PC 34:3

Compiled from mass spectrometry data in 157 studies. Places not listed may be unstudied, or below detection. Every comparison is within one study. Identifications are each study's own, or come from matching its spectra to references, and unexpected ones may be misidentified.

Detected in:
• blood plasma (Homo sapiens) [23 studies]
• liver (Mus musculus) [15 studies]
• blood serum (Homo sapiens) [11 studies]
• blood plasma (Mus musculus) [10 studies]
• blood serum (Mus musculus) [6 studies]
• blood plasma (Rattus norvegicus) [6 studies]
• retina (Mus musculus) [4 studies]
• cerebral cortex (Mus musculus) [4 studies]
• head (Drosophila melanogaster) [3 studies]
• feces (Homo sapiens) [3 studies]
• brain (Mus musculus) [3 studies]
• cecal contents (Mus musculus) [3 studies]
• sciatic nerve (Mus musculus) [3 studies]
• skeletal muscle (Mus musculus) [3 studies]
• blood serum (Rattus norvegicus) [3 studies]
• breast cancer cell lines (Homo sapiens) [2 studies]
• kidney cancer cell lines (Homo sapiens) [2 studies]
• liver cancer cell lines (Homo sapiens) [2 studies]
• prostate cancer cell lines (Homo sapiens) [2 studies]
• stomach cancer cell lines (Homo sapiens) [2 studies]
• thyroid cancer cells (Homo sapiens) [2 studies]
• urinary tract cancer cells (Homo sapiens) [2 studies]
• subcutaneous adipose tissue (Homo sapiens) [2 studies]
• white adipose tissue (Homo sapiens) [2 studies]
• Huh-7 Lok cells (Homo sapiens) [2 studies]
• liver (Homo sapiens) [2 studies]
• C2C12 cells (Mus musculus) [2 studies]
• feces (Mus musculus) [2 studies]
• peritoneal macrophages (Mus musculus) [2 studies]
• bone marrow-derived macrophages (Mus musculus) [2 studies]
• kidney (Mus musculus) [2 studies]
• basal ganglia (Mus musculus) [2 studies]
• cerebellum (Mus musculus) [2 studies]
• hippocampus (Mus musculus) [2 studies]
• hypothalamus (Mus musculus) [2 studies]
• medulla (Mus musculus) [2 studies]
• midbrain (Mus musculus) [2 studies]
• olfactory bulb (Mus musculus) [2 studies]
• pons (Mus musculus) [2 studies]
• thalamus (Mus musculus) [2 studies]
• lung airways (Mus musculus) [2 studies]
• heart (Mus musculus) [2 studies]
• lung (Mus musculus) [2 studies]
• colon (Rattus norvegicus) [2 studies]
• liver (Rattus norvegicus) [2 studies]
• eggs (Aedes albopictus) [1 study]
• bulb (Allium sativum) [1 study]
• shoot (Arabidopsis thaliana) [1 study]
• seed (Arabidopsis thaliana) [1 study]
• leaf (Arabidopsis thaliana) [1 study]
• root (Arabidopsis thaliana) [1 study]
• blood plasma (Bos taurus) [1 study]
• uterine flush (Bos taurus) [1 study]
• follicular fluid (Bos taurus) [1 study]
• blood serum (Bos taurus) [1 study]
• duodenum (Canis lupus familiaris) [1 study]
• ileum (Canis lupus familiaris) [1 study]
• colon (Canis lupus familiaris) [1 study]
• rectum (Canis lupus familiaris) [1 study]
• blood plasma (Canis lupus familiaris) [1 study]
• skeletal muscle (Danio rerio) [1 study]
• fruit (Fragaria x ananassa) [1 study]
• whole body (Haemonchus contortus) [1 study]
• autonomic ganglia cancer cell lines (Homo sapiens) [1 study]
• biliary tract cancer cell lines (Homo sapiens) [1 study]
• bone cancer cell lines (Homo sapiens) [1 study]
• central nervous system cancer cell lines (Homo sapiens) [1 study]
• endometrium cancer cell lines (Homo sapiens) [1 study]
• haematopoietic and lymphoid cancer cell lines (Homo sapiens) [1 study]
• large intestine cancer cell lines (Homo sapiens) [1 study]
• lung cancer cell lines (Homo sapiens) [1 study]
• esophagus cancer cell lines (Homo sapiens) [1 study]
• ovary cancer cell lines (Homo sapiens) [1 study]
• pancreas cancer cell lines (Homo sapiens) [1 study]
• pleura cancer cell lines (Homo sapiens) [1 study]
• salivary gland cancer cell lines (Homo sapiens) [1 study]
• skin cancer cell lines (Homo sapiens) [1 study]
• soft tissue cancer cell lines (Homo sapiens) [1 study]
• upper aerodigestive tract cancer cell lines (Homo sapiens) [1 study]
• HEK293 cells (Homo sapiens) [1 study]
• MDA-MB-468 cells (Homo sapiens) [1 study]
• visceral adipose tissue (Homo sapiens) [1 study]
• SKOV3IP1 cells (Homo sapiens) [1 study]
• urine (Homo sapiens) [1 study]
• bronchoalveolar lavage fluid (Homo sapiens) [1 study]
• Huh7 cells (Homo sapiens) [1 study]
• pancreatic cyst fluid (Homo sapiens) [1 study]
• skeletal muscle (Homo sapiens) [1 study]
• muscle (Homo sapiens) [1 study]
• AML cell lines (Homo sapiens) [1 study]
• B-cell ALL cell lines (Homo sapiens) [1 study]
• B-cell lymphoma cell lines (Homo sapiens) [1 study]
• CML cell lines (Homo sapiens) [1 study]
• Ewing sarcoma cell lines (Homo sapiens) [1 study]
• T-cell lymphoma cell lines (Homo sapiens) [1 study]
• bile duct cancer cell lines (Homo sapiens) [1 study]
• chondrosarcoma cell lines (Homo sapiens) [1 study]
• colorectal cancer cell lines (Homo sapiens) [1 study]
• endometrial cancer cell lines (Homo sapiens) [1 study]
• esophageal cancer cell lines (Homo sapiens) [1 study]
• giant cell tumor cells (Homo sapiens) [1 study]
• glioma cells (Homo sapiens) [1 study]
• other leukemia cell lines (Homo sapiens) [1 study]
• NSCLC cell lines (Homo sapiens) [1 study]
• small cell lung cancer cells (Homo sapiens) [1 study]
• diffuse large B-cell lymphoma cell lines (Homo sapiens) [1 study]
• Hodgkin lymphoma cell lines (Homo sapiens) [1 study]
• medulloblastoma cell lines (Homo sapiens) [1 study]
• melanoma cell lines (Homo sapiens) [1 study]
• mesothelioma cell lines (Homo sapiens) [1 study]
• multiple myeloma cells (Homo sapiens) [1 study]
• neuroblastoma cell lines (Homo sapiens) [1 study]
• osteosarcoma cell lines (Homo sapiens) [1 study]
• ovarian cancer cell lines (Homo sapiens) [1 study]
• pancreatic cancer cell lines (Homo sapiens) [1 study]
• soft tissue sarcoma cells (Homo sapiens) [1 study]
• upper aerodigestive cancer cells (Homo sapiens) [1 study]
• K562 cells (Homo sapiens) [1 study]
• iPSC-derived cardiomyocytes (Homo sapiens) [1 study]
• BT-549 cells (Homo sapiens) [1 study]
• CD4+ T cells (Homo sapiens) [1 study]
• breast milk (Homo sapiens) [1 study]
• melanoma xenograft tumor (Homo sapiens with Mus musculus) [1 study]
• esophagus (Homo sapiens) [1 study]
• 22Rv1 cells (Homo sapiens) [1 study]
• induced pluripotent stem cells (Homo sapiens) [1 study]
• pluripotent stem cells (Homo sapiens) [1 study]
• definitive endoderm (Homo sapiens) [1 study]
• anterior foregut endoderm (Homo sapiens) [1 study]
• lung progenitor cells (Homo sapiens) [1 study]
• hepatocytes (Homo sapiens) [1 study]
• umbilical cord blood plasma (Homo sapiens) [1 study]
• cord blood plasma (Homo sapiens) [1 study]
• brain organoids (Homo sapiens) [1 study]
• HepG2 cells (Homo sapiens) [1 study]
• prostate cell lines (Homo sapiens) [1 study]
• adipose stem cells (Homo sapiens) [1 study]
• HEK293T cells (Homo sapiens) [1 study]
• thyroid (Homo sapiens) [1 study]
• A375 cells (Homo sapiens) [1 study]
• HCT116 spheroids (Homo sapiens) [1 study]
• HT-29 spheroids (Homo sapiens) [1 study]
• MIA PaCa-2 cells (Homo sapiens) [1 study]
• blood (Homo sapiens) [1 study]
• vitreous humor (Homo sapiens) [1 study]
• foreskin fibroblasts (Homo sapiens with human cytomegalovirus) [1 study]
• foreskin fibroblasts (Homo sapiens) [1 study]
• foreskin fibroblasts (Homo sapiens with Human betaherpesvirus 5) [1 study]
• umbilical vein endothelial cells (Homo sapiens) [1 study]
• ARPE-19 cells (Homo sapiens) [1 study]
• MRC-5 cells (Homo sapiens) [1 study]
• MRC-9 cells (Homo sapiens) [1 study]
• A549 cells (Homo sapiens) [1 study]
• foreskin fibroblasts (Human betaherpesvirus 5) [1 study]
• umbilical vein endothelial cells (Human betaherpesvirus 5) [1 study]
• ARPE-19 cells (Human betaherpesvirus 5) [1 study]
• MRC-5 cells (Human betaherpesvirus 5) [1 study]
• MRC-9 cells (Human betaherpesvirus 5) [1 study]
• leaf (Lactuca sativa) [1 study]
• fruit (Malus domestica) [1 study]
• juvenile whole animal (Metacarcinus magister) [1 study]
• whole animal (Metacarcinus magister) [1 study]
• adrenal gland (Mus musculus) [1 study]
• brown adipose tissue (Mus musculus) [1 study]
• ear skin (Mus musculus) [1 study]
• eye (Mus musculus) [1 study]
• small intestine (Mus musculus) [1 study]
• testis (Mus musculus) [1 study]
• white adipose tissue (Mus musculus) [1 study]
• intestine (Mus musculus) [1 study]
• proximal small intestine (Mus musculus) [1 study]
• distal small intestine (Mus musculus) [1 study]
• gastric antrum (Mus musculus) [1 study]
• gastric corpus (Mus musculus) [1 study]
• dorsal root ganglion (Mus musculus) [1 study]
• epididymal adipose tissue (Mus musculus) [1 study]
• RAW264.7 cells (Mus musculus) [1 study]
• CH12 cells (Mus musculus) [1 study]
• blood serum (Mus musculus with Toxoplasma gondii) [1 study]
• lung (Mus musculus with Mycobacterium tuberculosis) [1 study]
• spinal cord (Mus musculus) [1 study]
• mPDAC1 cells (Mus musculus) [1 study]
• pancreatic tumor cancer cells (Mus musculus) [1 study]
• pancreatic cancer cells (Mus musculus) [1 study]
• CD4+ T cells (Mus musculus) [1 study]
• portal vein plasma (Mus musculus) [1 study]
• leaf (Ocimum basilicum) [1 study]
• blood serum (Oncorhynchus mykiss) [1 study]
• supraspinatus muscle (Rattus norvegicus) [1 study]
• distal colon (Rattus norvegicus) [1 study]
• intestinal neoplasm (Rattus norvegicus) [1 study]
• hippocampus (Rattus norvegicus) [1 study]
• cortex (Rattus norvegicus) [1 study]
• hypothalamus (Rattus norvegicus) [1 study]
• gastrocnemius muscle (Rattus norvegicus) [1 study]
• skeletal muscle (vastus lateralis) (Rattus norvegicus) [1 study]
• heart (Rattus norvegicus) [1 study]
• kidney (Rattus norvegicus) [1 study]
• adrenal gland (Rattus norvegicus) [1 study]
• spleen (Rattus norvegicus) [1 study]
• ovary (Rattus norvegicus) [1 study]
• lung (Rattus norvegicus) [1 study]
• small intestine (Rattus norvegicus) [1 study]
• brown adipose tissue (Rattus norvegicus) [1 study]
• white adipose tissue (Rattus norvegicus) [1 study]
• vena cava (Rattus norvegicus) [1 study]
• fruit (Solanum lycopersicum) [1 study]
• cultured cells (Trypanosoma brucei brucei) [1 study]
• feces (microbial community with Homo sapiens) [1 study]

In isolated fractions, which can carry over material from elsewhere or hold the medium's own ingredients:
• corpus luteum, lipid droplets (Bos taurus) [1 study]
• endometrial mesenchymal stem cells, culture medium (Homo sapiens) [1 study]
• blood plasma, HDL (Homo sapiens) [1 study]
• HT-29 cells, culture medium (Homo sapiens) [1 study]
• Caco-2 cells, culture medium (Homo sapiens) [1 study]
• gastric antrum, isolated glands (Mus musculus) [1 study]
• gastric corpus, isolated glands (Mus musculus) [1 study]
• RAW264.7 cells, dense microsomes (Mus musculus) [1 study]
• RAW264.7 cells, mitochondria (Mus musculus) [1 study]
• RAW264.7 cells, nucleus (Mus musculus) [1 study]
• RAW264.7 cells, plasma membrane (Mus musculus) [1 study]
• gastrocnemius muscle, mitochondria (Rattus norvegicus) [1 study]

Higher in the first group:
• blood plasma of healthy adult volunteers | 4 h vs 0 h after a gamma-linolenic acid (borage oil) meal | 2× (n=22)
• blood plasma of healthy adult volunteers | gamma-linolenic acid (borage oil) meal vs control-fat meal, 4 h after the meal | 1.9× (n=20)
• blood plasma of healthy adults | 4 h after GLA-rich borage oil meal vs before the meal | 1.8× (n=22)
• blood plasma of healthy adults | 4 h vs 0 h after gamma-linolenic acid fat meal | 1.6× (n=22)
• blood plasma of healthy adult volunteers | GLA fat meal (4 h) vs control fat meal (4 h) | 1.6× (n=20)
• blood plasma of healthy adult humans | 4 h vs 0 h after gamma-linolenic acid fat meal | 2× (n=22)
• blood plasma of healthy adults | 4 h after GLA-rich borage oil meal vs before the meal | 1.9× (n=22)
• blood plasma of healthy adults | 4 h after gamma-linolenic acid (borage oil) meal vs before the meal | 1.6× (n=22)
• plasma of mice bearing WM47 human melanoma xenografts | long-chain triglyceride ketogenic diet vs control diet | 1.5× (n=7)
• blood plasma of adult male F344 rats | 8 weeks of endurance treadmill training vs 8 weeks sedentary control | 1.7× (n=5)
• blood plasma of rats fed a high-fat diet | after meal vs before meal, high-fat diet | 1.5× (n=10)
• blood plasma of Ldlr-/- mice fed a high-fat diet enriched in trans unsaturated fatty acids vs blood plasma of Ldlr-/- mice fed a high-fat diet enriched in cis unsaturated fatty acids | trans vs cis unsaturated high-fat diet | 3× (n=10)
• brain of Plp1-iCKO-Myrf mice | Cre-positive (Myrf loss) vs Cre-negative, 6 weeks after tamoxifen | 2.6× (n=3)
• brain of Plp1-iCKO-Myrf mice | Cre-positive (Myrf loss) vs Cre-negative, 12 weeks after tamoxifen | 2.5× (n=5)
• brain of Plp1-iCKO-Myrf mice | Cre-positive (Myrf loss) vs Cre-negative, 18 weeks after tamoxifen | 3× (n=6)
• brown adipose tissue of 8-10 week old male C57BL/6J mice | Fads2 knockout vs wild type | 1.7× (n=3)
• human BT-549 breast cancer cells | eleostearic acid (25 µM, 8 h) vs vehicle, both with non-targeting siRNA | 11× (n=3)
• human BT-549 breast cancer cells | eleostearic acid (25 µM, 8 h) vs vehicle, both with ACSL1 siRNA | 12× (n=3)
• human HCT 116 colorectal cancer spheroids | cerulenin (IC50, 48 h) vs control | 2.6× (n=5)
• left ventricle heart tissue of mice | infarct region 3 h after ischemia/reperfusion vs sham control | 2× (n=6)
• left ventricle heart tissue of mice | infarct region 24 h after ischemia/reperfusion vs sham control | 1.8× (n=6)
• liver of female humanized PPARa mice | PFOA vs vehicle | 2.3× (n=6)
• liver of male humanized PPARa mice | PFOA vs vehicle | 1.9× (n=5)
• liver of Ldlr-/- mice | trans-fatty-acid vs cis-fatty-acid high-fat diet | 1.9× (n=10)
• lung of adult female BALB/c mice | 4 weeks after Mycobacterium tuberculosis infection vs uninfected | 1.5× (n=6)
• lung of adult female BALB/c mice | 12 weeks after Mycobacterium tuberculosis infection vs uninfected | 1.8× (n=5)
• microdissected lung airways of adult male BALB/c mice | house dust mite sensitization vs saline, filtered air | 1.6× (n=8)
• mouse mPDAC1 pancreatic cancer cells cultured in RPMI | tung oil-BSA vs fatty acid-free BSA, cells in RPMI | 2.1× (n=3)
• mouse mPDAC1 pancreatic cancer cells cultured in TIFM (tumor interstitial fluid medium) | tung oil-BSA vs fatty acid-free BSA, cells in TIFM | 2× (n=3)
• KrasG12D; Trp53-null mouse pancreatic ductal adenocarcinoma cells (mPDAC1) cultured in RPMI-1640 | lipid-depleted vs lipid-replete serum, in RPMI | 2.3× (n=3)
• spinal cord of Plp1-iCKO-Myrf mice | Cre-positive (Myrf loss) vs Cre-negative, 12 weeks after tamoxifen | 1.7× (n=5)
• spinal cord of Plp1-iCKO-Myrf mice | Cre-positive (Myrf loss) vs Cre-negative, 18 weeks after tamoxifen | 2.2× (n=8)
• human urine | focal segmental glomerulosclerosis vs healthy | 2.5× (n=9)
• human urine | minimal change disease vs healthy | 1.6× (n=10)

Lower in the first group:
• plasma of 36-week-old non-obese diabetic (NOD) mice | diabetic (type 1 diabetes) vs non-diabetic | 3× (n=30)
• blood plasma from adult patients undergoing surgery | cirrhosis vs normal liver histology | 1.8× (n=20)
• blood plasma of adult male F344 rats vs blood plasma of adult female F344 rats | male vs female, sedentary controls | 1.7× (n=5)
• blood plasma of B16F10 melanoma-bearing C57BL/6 mice | SCD inhibitor CAY10566 vs vehicle, both on low oleic acid diet | 1.6× (n=6)
• blood plasma of rats fed a high-fat diet vs blood plasma of rats fed a low-fat control diet | high-fat diet vs low-fat control diet, before meal | 3.5× (n=10)
• blood plasma of rats fed a high-fat diet vs blood plasma of rats fed a low-fat control diet | high-fat diet vs low-fat control diet, after meal | 2.1× (n=10)
• serum of adult male C57BL/6 mice | high-fat diet vs chow diet, both with plain water | 1.9× (n=11)
• serum of adult male C57BL/6 mice | Toxoplasma gondii infection (7 weeks) vs uninfected | 1.6× (n=8)
• C2C12 myoblast cells cultured in high-glucose DMEM with 10% fetal calf serum, pools of 50 FACS-sorted cells | DHA vs vehicle control | 1.6× (n=3)
• cecal contents of 129S6/SvEvTac mice | high-fat diet (placebo water) vs chow diet | 6.8× (n=4)
• cecal contents of C57BL/6J mice | metronidazole vs placebo, both on high-fat diet | 2.1× (n=4)
• cecal contents of C57BL/6J mice | vancomycin vs placebo, both on high-fat diet | 1.7× (n=4)
• cecal contents of male 129S6 mice fed a high-fat diet vs cecal contents of male C57BL/6J mice fed a high-fat diet | 129S6 vs C57BL/6J | 1.8× (n=6)
• eye of 8-10 week old male C57BL/6J mice | Fads2 knockout vs wild type | 2.2× (n=3)
• feces of infants and young children | age 2 months vs birth | 5.3× (n=40)
• feces of infants and young children | age 6 months vs birth | 9.4× (n=40)
• feces of infants and young children | age 24 months vs birth | 45× (n=40)
• feces of adult male C57BL/6 mice | Altered Schaedler flora colonization vs germ-free | 1.9× (n=6)
• feces of adult male C57BL/6 mice | specific pathogen free microbiota vs germ-free | 1.8× (n=6)
• human HepG2 cells cultured in high-glucose DMEM with 10% fetal calf serum, bulk lipid extracts | DHA vs vehicle control | 1.8× (n=3)
• human K562 cells | 1000 nM methotrexate (24 h) vs vehicle | 1.6× (n=10)

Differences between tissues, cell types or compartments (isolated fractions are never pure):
• Homo sapiens | cord blood vs first trimester maternal plasma | 2.5× lower (n=44)